## Caenorhabditis elegans Amidinotransferase (CELE_T22B7.3) [Q23042]

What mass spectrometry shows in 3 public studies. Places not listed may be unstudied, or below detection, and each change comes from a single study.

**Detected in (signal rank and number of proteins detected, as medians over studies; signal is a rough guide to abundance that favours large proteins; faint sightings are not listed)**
- dauer larva | #790 of 3100 (1 study)

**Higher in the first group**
- UV-B (60 mJ/cm2, 6 h) vs mock treatment [whole L1 larvae of Caenorhabditis elegans (wild type N2)]: 15x (n=5)
- UV-B (60 mJ/cm2, 6 h) vs mock treatment [whole L1 larvae of Caenorhabditis elegans lin-52(n771) mutants]: 27x (n=5)
- added Sip1 vs no added chaperone [insoluble fraction of lysate from non-synchronized hsp-17 deletion Caenorhabditis elegans heated at 37 °C]: 1.7x (n=4)

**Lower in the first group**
- L3 larvae (exiting dauer) vs dauer larvae [whole daf-2(e1370) mutant Caenorhabditis elegans larvae]: quantified only in dauer (n=3)
- added Sip1 vs no added chaperone [soluble fraction of lysate from non-synchronized hsp-17 deletion Caenorhabditis elegans heated at 37 °C]: 1.8x (n=4)